LOC_Os12g12470 (NADP-dependent oxidoreductase P1, putative, expressed), Oryza sativa [Q2QVK7]

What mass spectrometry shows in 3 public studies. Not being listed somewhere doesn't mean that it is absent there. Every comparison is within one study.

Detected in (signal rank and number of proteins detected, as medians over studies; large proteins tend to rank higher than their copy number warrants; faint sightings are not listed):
  shoot  #1000 of 4300 (1 study)
  shoot (Oryza sativa with Rhizoctonia solani)  #1200 of 4300 (1 study)
  leaf  #2000 of 4500 (2 studies, 1500 to 2500)